## Protein content of human SGBS preadipocytes across adipogenic differentiation (1 to 317 of 6669)

SGBS cells are a human preadipocyte strain from a patient with Simpson-Golabi-Behmel syndrome. They differentiate efficiently into lipid-storing adipocytes under a hormonal adipogenic cocktail. Samples taken across the differentiation time course are combined here.

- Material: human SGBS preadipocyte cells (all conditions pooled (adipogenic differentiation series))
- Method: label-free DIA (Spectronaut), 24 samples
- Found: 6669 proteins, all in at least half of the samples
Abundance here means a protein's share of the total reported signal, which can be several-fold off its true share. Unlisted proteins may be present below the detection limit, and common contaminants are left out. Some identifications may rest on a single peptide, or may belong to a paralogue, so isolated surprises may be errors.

- ACTB/ACTG1, Actin, cytoplasmic 1 — 2.8%
- PRDX6, Peroxiredoxin-6 — 2%
- TUBB, Tubulin beta chain — 1.4%
- GAPDH, Glyceraldehyde-3-phosphate dehydrogenase — 1.1%
- PLIN4, Isoform of Q96Q06, Perilipin-4 — 1%, detected in 23 of 24
- TPM4, Tropomyosin alpha-4 chain — 0.99%
- HSP90B1, Endoplasmin — 0.93%
- MIF, Macrophage migration inhibitory factor — 0.92%
- ALDOA, Fructose-bisphosphate aldolase A — 0.89%
- ANXA2, Annexin A2 — 0.88%
- H4C1, Histone H4 — 0.84%
- FABP4, Fatty acid-binding protein, adipocyte — 0.79%, detected in 21 of 24
- TUBA1A, Tubulin alpha-1A chain — 0.79%
- THY1, Thy-1 membrane glycoprotein — 0.75%
- VIM, Vimentin — 0.74%
- ATP5F1B, ATP synthase F(1) complex subunit beta, mitochondrial — 0.67%
- P4HB, Protein disulfide-isomerase — 0.65%
- ACTN1, Alpha-actinin-1 — 0.63%
- LMNA, Prelamin-A/C — 0.6%
- FASN, Fatty acid synthase — 0.6%
- S100A10, Protein S100-A10 — 0.59%
- ENO1, Alpha-enolase — 0.59%
- ATP5F1A, ATP synthase F(1) complex subunit alpha, mitochondrial — 0.56%
- LDHA, L-lactate dehydrogenase A chain — 0.54%
- RPS27A, Ubiquitin-ribosomal protein eS31 fusion protein — 0.46%
- TPI1, Triosephosphate isomerase — 0.44%
- HSP90AA1, Heat shock protein HSP 90-alpha — 0.43%
- CALR, Calreticulin — 0.42%
- YWHAZ, 14-3-3 protein zeta/delta — 0.42%
- HSPA8, Heat shock cognate 71 kDa protein — 0.42%
- ANXA5, Annexin A5 — 0.4%
- CFL1, Cofilin-1 — 0.39%
- RPS9, Small ribosomal subunit protein uS4 — 0.38%
- EEF1A1, Elongation factor 1-alpha 1 — 0.38%
- PGD, 6-phosphogluconate dehydrogenase, decarboxylating — 0.37%
- HSPB1, Heat shock protein beta-1 — 0.37%
- CPT2, Carnitine O-palmitoyltransferase 2, mitochondrial — 0.36%
- PDIA6, Protein disulfide-isomerase A6 — 0.35%
- PPIA, Peptidyl-prolyl cis-trans isomerase A — 0.35%
- SOD1, Superoxide dismutase [Cu-Zn] — 0.33%
- HSPA5, Endoplasmic reticulum chaperone BiP — 0.32%
- FLNA, Filamin-A — 0.31%
- LGALS1, Galectin-1 — 0.3%
- RPL12, Large ribosomal subunit protein uL11 — 0.3%
- EEF2, Elongation factor 2 — 0.29%
- PPIB, Peptidyl-prolyl cis-trans isomerase B — 0.28%
- HNRNPA2B1, Heterogeneous nuclear ribonucleoproteins A2/B1 — 0.28%
- AOC3, Amine oxidase [copper-containing] 3 — 0.28%, detected in 23 of 24
- MDH2, Malate dehydrogenase, mitochondrial — 0.27%
- CAV1, Caveolin-1 — 0.27%
- ANXA1, Annexin A1 — 0.26%
- HSPA1A/HSPA1B, Heat shock 70 kDa protein 1A — 0.26%
- PDIA3, Protein disulfide-isomerase A3 — 0.26%
- RDX, Radixin — 0.26%
- SERPINH1, Serpin H1 — 0.25%
- FBN1, Fibrillin-1 — 0.25%
- RPS25, Small ribosomal subunit protein eS25 — 0.24%
- RPS20, Small ribosomal subunit protein uS10 — 0.24%
- SVEP1, Sushi, von Willebrand factor type A, EGF and pentraxin domain-containing protein 1 — 0.23%
- HADH, Hydroxyacyl-coenzyme A dehydrogenase, mitochondrial — 0.23%
- CYB5R3, NADH-cytochrome b5 reductase 3 — 0.22%
- IDH1, Isocitrate dehydrogenase [NADP] cytoplasmic — 0.22%
- CLTC, Clathrin heavy chain 1 — 0.21%
- MYL12A, Myosin regulatory light chain 12A — 0.21%
- DHX57, Putative ATP-dependent RNA helicase DHX57 — 0.21%
- CALU, Calumenin — 0.2%
- RPL6, Large ribosomal subunit protein eL6 — 0.19%
- PRDX1, Peroxiredoxin-1 — 0.19%
- FABP5, Fatty acid-binding protein 5 — 0.19%
- HSPA9, Stress-70 protein, mitochondrial — 0.19%
- HADHA, Trifunctional enzyme subunit alpha, mitochondrial — 0.18%
- TXNDC5, Thioredoxin domain-containing protein 5 — 0.18%
- ANXA6, Annexin A6 — 0.18%
- SPTAN1, Isoform of Q13813, Spectrin alpha chain, non-erythrocytic 1 — 0.18%
- HSP90AB1, Heat shock protein HSP 90-beta — 0.18%
- TPM3, Tropomyosin alpha-3 chain — 0.18%
- RAP1B, Ras-related protein Rap-1b — 0.18%
- GPD1, Glycerol-3-phosphate dehydrogenase [NAD(+)], cytoplasmic — 0.18%, detected in 23 of 24
- MYH9, Myosin-9 — 0.18%
- H2BC12/H2BC12L/H2BC5/…, Histone H2B type 1-K — 0.18%
- TALDO1, Transaldolase — 0.18%
- TSPO, Translocator protein — 0.18%
- YWHAE, 14-3-3 protein epsilon — 0.17%
- ACAA2, 3-ketoacyl-CoA thiolase, mitochondrial — 0.17%
- RPL13, Large ribosomal subunit protein eL13 — 0.17%
- RPS12, Small ribosomal subunit protein eS12 — 0.17%
- NDUFC2, NADH dehydrogenase [ubiquinone] 1 subunit C2 — 0.17%
- PGRMC1, Membrane-associated progesterone receptor component 1 — 0.17%
- APMAP, Adipocyte plasma membrane-associated protein — 0.16%
- RPL10A, Large ribosomal subunit protein uL1 — 0.16%
- RPL26, Large ribosomal subunit protein uL24 — 0.16%
- EEF1D, Elongation factor 1-delta — 0.16%
- GBE1, 1,4-alpha-glucan-branching enzyme — 0.16%
- SLC25A4, ADP/ATP translocase 1 — 0.15%
- RPS3, Small ribosomal subunit protein uS3 — 0.15%
- EPHX1, Epoxide hydrolase 1 — 0.15%
- ME1, NADP-dependent malic enzyme — 0.15%
- HSPE1, 10 kDa heat shock protein, mitochondrial — 0.15%
- ACSL1, Long-chain-fatty-acid--CoA ligase 1 — 0.15%
- HNRNPK, Heterogeneous nuclear ribonucleoprotein K — 0.15%
- EEF1G, Elongation factor 1-gamma — 0.15%
- RPL14, Large ribosomal subunit protein eL14 — 0.14%
- ACLY, ATP-citrate synthase — 0.14%
- RPS19, Small ribosomal subunit protein eS19 — 0.14%
- MGST1, Microsomal glutathione S-transferase 1 — 0.14%
- RPLP0, Large ribosomal subunit protein uL10 — 0.14%
- PFN1, Profilin-1 — 0.14%
- NME1, Nucleoside diphosphate kinase A — 0.14%
- TAGLN, Transgelin — 0.14%
- HSPD1, 60 kDa heat shock protein, mitochondrial — 0.14%
- RPL9, Large ribosomal subunit protein uL6 — 0.14%
- DLST, Dihydrolipoyllysine-residue succinyltransferase component of 2-oxoglutarate dehydrogenase complex, mitochondrial — 0.14%
- VCL, Vinculin — 0.14%
- ACO2, Aconitate hydratase, mitochondrial — 0.13%
- COL6A3, Collagen alpha-3(VI) chain — 0.13%
- RAB1B, Ras-related protein Rab-1B — 0.13%
- HSD17B4, Peroxisomal multifunctional enzyme type 2 — 0.13%
- RPL18, Large ribosomal subunit protein eL18 — 0.13%
- EIF5A, Eukaryotic translation initiation factor 5A-1 — 0.13%
- ASAH1, Acid ceramidase — 0.13%
- ETFB, Electron transfer flavoprotein subunit beta — 0.12%
- TUBB4B, Tubulin beta-4B chain — 0.12%
- LDHB, L-lactate dehydrogenase B chain — 0.12%
- RAB17, Ras-related protein Rab-17 — 0.12%
- ACTA2, Actin, aortic smooth muscle — 0.12%
- MDH1, Malate dehydrogenase, cytoplasmic — 0.12%
- RTN4, Reticulon-4 — 0.12%
- RPS27, Small ribosomal subunit protein eS27 — 0.12%
- TMSB4X, Thymosin beta-4 — 0.12%
- KRT19, Keratin, type I cytoskeletal 19 — 0.12%
- KRT8, Keratin, type II cytoskeletal 8 — 0.12%
- DPYSL2, Isoform of Q16555, Dihydropyrimidinase-related protein 2 — 0.12%
- WDR1, WD repeat-containing protein 1 — 0.12%
- RPS13, Small ribosomal subunit protein uS15 — 0.12%
- RNH1, Ribonuclease inhibitor — 0.12%
- PHB1, Prohibitin 1 — 0.12%
- CAVIN1, Caveolae-associated protein 1 — 0.12%
- TLN1, Talin-1 — 0.12%
- SSR1, Translocon-associated protein subunit alpha — 0.12%
- COX7A2, Cytochrome c oxidase subunit 7A2, mitochondrial — 0.12%
- PRDX3, Thioredoxin-dependent peroxide reductase, mitochondrial — 0.12%
- PGK1, Phosphoglycerate kinase 1 — 0.12%
- RPL27A, Large ribosomal subunit protein uL15 — 0.12%
- SLC25A1, Tricarboxylate transport protein, mitochondrial — 0.12%
- ARL6IP5, PRA1 family protein 3 — 0.11%
- FHL1, Four and a half LIM domains protein 1 — 0.11%
- PGAM1, Phosphoglycerate mutase 1 — 0.11%
- H1-4, Histone H1.4 — 0.11%
- LMAN2, Vesicular integral-membrane protein VIP36 — 0.11%
- CSTB, Cystatin-B — 0.11%
- GUCY1B1, Guanylate cyclase soluble subunit beta-1 — 0.11%
- VCP, Transitional endoplasmic reticulum ATPase — 0.11%
- PKM, Pyruvate kinase PKM — 0.11%
- ITGB1, Integrin beta-1 — 0.11%
- TUBB2A, Tubulin beta-2A chain — 0.11%
- SPTBN2, Spectrin beta chain, non-erythrocytic 2 — 0.11%
- TPM1, Tropomyosin alpha-1 chain — 0.11%
- APRT, Adenine phosphoribosyltransferase — 0.11%
- LGALS3, Galectin-3 — 0.11%
- RPL23A, Large ribosomal subunit protein uL23 — 0.11%
- MYL6, Myosin light polypeptide 6 — 0.11%
- CS, Citrate synthase, mitochondrial — 0.11%
- RAB7A, Ras-related protein Rab-7a — 0.11%
- RPL22, Large ribosomal subunit protein eL22 — 0.11%
- CAPZA2, F-actin-capping protein subunit alpha-2 — 0.11%
- NNMT, Nicotinamide N-methyltransferase — 0.1%
- ARF4, ADP-ribosylation factor 4 — 0.1%
- CANX, Calnexin — 0.1%
- RPL35, Large ribosomal subunit protein uL29 — 0.1%
- RPL7A, Large ribosomal subunit protein eL8 — 0.1%
- MSN, Moesin — 0.1%
- RAN, GTP-binding nuclear protein Ran — 0.1%
- PHGDH, D-3-phosphoglycerate dehydrogenase — 0.1%
- SPTBN1, Spectrin beta chain, non-erythrocytic 1 — 0.1%
- CKAP4, Cytoskeleton-associated protein 4 — 0.1%
- DNAJC16, DnaJ homolog subfamily C member 16 — 0.1%
- PHB2, Prohibitin-2 — 0.099%
- RAC3, Ras-related C3 botulinum toxin substrate 3 — 0.099%
- H1-5, Histone H1.5 — 0.099%
- COL6A1, Collagen alpha-1(VI) chain — 0.098%
- RPN1, Dolichyl-diphosphooligosaccharide--protein glycosyltransferase subunit 1 — 0.098%
- STIP1, Stress-induced-phosphoprotein 1 — 0.098%
- RPS4Y1, Small ribosomal subunit protein eS4, Y isoform 1 — 0.097%
- ECHDC1, Ethylmalonyl-CoA decarboxylase — 0.096%
- TUFM, Elongation factor Tu, mitochondrial — 0.096%
- HSPB6, Heat shock protein beta-6 — 0.094%
- COX6C, Cytochrome c oxidase subunit 6C — 0.094%
- IDH2, Isocitrate dehydrogenase [NADP], mitochondrial — 0.093%
- RELA, Isoform of Q04206, RHD domain-containing protein — 0.092%
- VDAC1, Non-selective voltage-gated ion channel VDAC1 — 0.092%
- CD44, CD44 antigen — 0.091%
- AK4, Adenylate kinase 4, mitochondrial — 0.091%
- AK1, Adenylate kinase isoenzyme 1 — 0.091%
- IQGAP1, Ras GTPase-activating-like protein IQGAP1 — 0.091%
- PLEC, Plectin — 0.09%
- PCBP1, Poly(rC)-binding protein 1 — 0.09%
- NDUFA4, Cytochrome c oxidase subunit NDUFA4 — 0.089%
- CALM1/CALM2/CALM3, Calmodulin-1 — 0.089%
- RHOA, Transforming protein RhoA — 0.089%
- ARPC3, Actin-related protein 2/3 complex subunit 3 — 0.089%
- GDI2, Rab GDP dissociation inhibitor beta — 0.089%
- S100A4, Protein S100-A4 — 0.089%
- GANAB, Neutral alpha-glucosidase AB — 0.088%
- CRYAB, Alpha-crystallin B chain — 0.088%
- SAR1B, Small COPII coat GTPase SAR1B — 0.088%
- RPL11, Large ribosomal subunit protein uL5 — 0.087%
- AK5, Adenylate kinase isoenzyme 5 — 0.087%
- TMED9, Transmembrane emp24 domain-containing protein 9 — 0.086%
- RPSA, Small ribosomal subunit protein uS2 — 0.086%
- TAGLN2, Transgelin-2 — 0.086%
- ITGA10, Integrin alpha-10 — 0.086%, detected in 21 of 24
- EIF4A1, Eukaryotic initiation factor 4A-I — 0.085%
- KRT18, Keratin, type I cytoskeletal 18 — 0.084%
- IDH3A, Isocitrate dehydrogenase [NAD] subunit alpha, mitochondrial — 0.084%
- COX5B, Cytochrome c oxidase subunit 5B, mitochondrial — 0.083%
- PRPF38A, Pre-mRNA-splicing factor 38A — 0.083%
- DDT, D-dopachrome decarboxylase — 0.082%
- PDIA4, Protein disulfide-isomerase A4 — 0.082%
- RPS4X, Small ribosomal subunit protein eS4, X isoform — 0.082%
- PABPC1, Polyadenylate-binding protein 1 — 0.082%
- HNRNPD, Heterogeneous nuclear ribonucleoprotein D0 — 0.081%
- ALDH9A1, 4-trimethylaminobutyraldehyde dehydrogenase — 0.081%
- NPM1, Nucleophosmin — 0.081%
- GNS, N-acetylglucosamine-6-sulfatase — 0.08%
- COX7C, Cytochrome c oxidase subunit 7C, mitochondrial — 0.079%
- ARF3/ARF1, ADP-ribosylation factor 3 — 0.079%
- ANPEP, Aminopeptidase N — 0.079%
- RAB11B, Ras-related protein Rab-11B — 0.078%
- ACTN4, Alpha-actinin-4 — 0.077%
- UGDH, UDP-glucose 6-dehydrogenase — 0.076%
- PLIN1, Perilipin-1 — 0.076%
- PRKCSH, Glucosidase 2 subunit beta — 0.076%
- YWHAB, 14-3-3 protein beta/alpha — 0.075%
- SRSF3, Serine/arginine-rich splicing factor 3 — 0.075%
- ECHS1, Enoyl-CoA hydratase, mitochondrial — 0.075%
- ARHGDIA, Rho GDP-dissociation inhibitor 1 — 0.074%
- TXN, Thioredoxin — 0.074%
- GSTP1, Glutathione S-transferase P — 0.074%
- YWHAQ, 14-3-3 protein theta — 0.074%
- RACK1, Small ribosomal subunit protein RACK1 — 0.074%
- CTSZ, Cathepsin Z — 0.073%
- PYGB, Glycogen phosphorylase, brain form — 0.073%
- TKT, Transketolase — 0.073%
- FKBP1A, Peptidyl-prolyl cis-trans isomerase FKBP1A — 0.073%
- RPS18, Small ribosomal subunit protein uS13 — 0.072%
- MMRN1, Multimerin-1 — 0.072%, detected in 21 of 24
- UBE2V1, Ubiquitin-conjugating enzyme E2 variant 1 — 0.072%
- ACADM, Medium-chain specific acyl-CoA dehydrogenase, mitochondrial — 0.072%
- DLAT, Dihydrolipoyllysine-residue acetyltransferase component of pyruvate dehydrogenase complex, mitochondrial — 0.071%
- GLUD1, Glutamate dehydrogenase 1, mitochondrial — 0.071%
- ACADVL, Very long-chain specific acyl-CoA dehydrogenase, mitochondrial — 0.071%
- RAB11FIP1, Rab11 family-interacting protein 1 — 0.071%
- ATP5PO, ATP synthase peripheral stalk subunit OSCP, mitochondrial — 0.071%
- ALDH1B1, Aldehyde dehydrogenase X, mitochondrial — 0.071%
- ETFA, Electron transfer flavoprotein subunit alpha, mitochondrial — 0.071%
- ACAT1, Acetyl-CoA acetyltransferase, mitochondrial — 0.071%
- HNRNPA1, Heterogeneous nuclear ribonucleoprotein A1 — 0.07%
- DBI, Acyl-CoA-binding protein — 0.07%
- HMGN3, Isoform of Q15651, High mobility group nucleosome-binding domain-containing protein 3 — 0.07%
- FN1, Fibronectin — 0.069%
- GNB2, Guanine nucleotide-binding protein G(I)/G(S)/G(T) subunit beta-2 — 0.069%
- RPS27L, Ribosomal protein eS27-like — 0.069%
- GSTO1, Glutathione S-transferase omega-1 — 0.069%
- CCT8, T-complex protein 1 subunit theta — 0.069%
- IMMT, Isoform of Q16891, MICOS complex subunit MIC60 — 0.068%
- VDAC2, Non-selective voltage-gated ion channel VDAC2 — 0.068%
- CYB5A, Cytochrome b5 — 0.068%
- RPL38, Large ribosomal subunit protein eL38 — 0.067%
- CCNYL2, Cyclin-Y-like protein 2 — 0.067%
- RPS14, Small ribosomal subunit protein uS11 — 0.067%
- PLS3, Plastin-3 — 0.067%
- HYOU1, Hypoxia up-regulated protein 1 — 0.067%
- TMEM43, Transmembrane protein 43 — 0.067%
- CMPK1, UMP-CMP kinase — 0.067%
- SOD2, Superoxide dismutase [Mn], mitochondrial — 0.066%
- CALD1, Caldesmon — 0.066%
- MYL9, Myosin regulatory light polypeptide 9 — 0.066%
- PSAT1, Phosphoserine aminotransferase — 0.065%
- PRDX4, Peroxiredoxin-4 — 0.065%
- SCD, Stearoyl-CoA desaturase — 0.065%
- PGM1, Phosphoglucomutase-1 — 0.065%
- SERBP1, SERPINE1 mRNA-binding protein 1 — 0.064%
- FLNB, Filamin-B — 0.064%
- TPD52L2, Tumor protein D54 — 0.064%
- SLC25A5, ADP/ATP translocase 2 — 0.064%
- RPL17, Large ribosomal subunit protein uL22 — 0.064%
- FERMT2, Fermitin family homolog 2 — 0.064%
- MTHFD1, C-1-tetrahydrofolate synthase, cytoplasmic — 0.063%
- FKBP10, Peptidyl-prolyl cis-trans isomerase FKBP10 — 0.063%
- CACNG6, Voltage-dependent calcium channel gamma-6 subunit — 0.063%
- POTEF, POTE ankyrin domain family member F — 0.063%
- RCN3, Reticulocalbin-3 — 0.063%
- PAFAH1B2, Platelet-activating factor acetylhydrolase IB subunit alpha2 — 0.063%
- ACTR3, Actin-related protein 3 — 0.063%
- ADH1B, All-trans-retinol dehydrogenase [NAD(+)] ADH1B — 0.063%
- PSMC1, 26S proteasome regulatory subunit 4 — 0.063%
- RPS16, Small ribosomal subunit protein uS9 — 0.062%
- GLUL, Glutamine synthetase — 0.062%
- KPNB1, Importin subunit beta-1 — 0.062%
- NDUFB4, NADH dehydrogenase [ubiquinone] 1 beta subcomplex subunit 4 — 0.062%
- MME, Neprilysin — 0.061%
- RAB5C, Ras-related protein Rab-5C — 0.061%
- UGP2, UTP--glucose-1-phosphate uridylyltransferase — 0.06%
- HNRNPC, Isoform of P07910, RRM domain-containing protein — 0.06%
- RETSAT, All-trans-retinol 13,14-reductase — 0.06%
- NARS1, Asparagine--tRNA ligase, cytoplasmic — 0.059%
- CAT, Catalase — 0.058%
- RPS10, Small ribosomal subunit protein eS10 — 0.058%
- RPS6, Small ribosomal subunit protein eS6 — 0.058%
- BLVRB, Flavin reductase (NADPH) — 0.058%
- DYNC1H1, Cytoplasmic dynein 1 heavy chain 1 — 0.058%
- SEPTIN11, Septin-11 — 0.057%
- ACTR3B, Actin-related protein 3B — 0.057%, detected in 23 of 24
- CAPZA1, F-actin-capping protein subunit alpha-1 — 0.057%
- UBE2N, Ubiquitin-conjugating enzyme E2 N — 0.057%
- COX4I1, Cytochrome c oxidase subunit 4 isoform 1, mitochondrial — 0.057%
- SSR4, Translocon-associated protein subunit delta — 0.057%

Cytoskeletal, glycolytic and chaperone proteins dominate, as in most cultured cells. Adipocyte proteins such as PLIN4, FABP4 and FASN also rank high because differentiated time points are included. The fibroblast and preadipocyte marker THY1 is also abundant. All samples come from one cell strain derived from a single donor, so the replicates do not capture variation between individuals.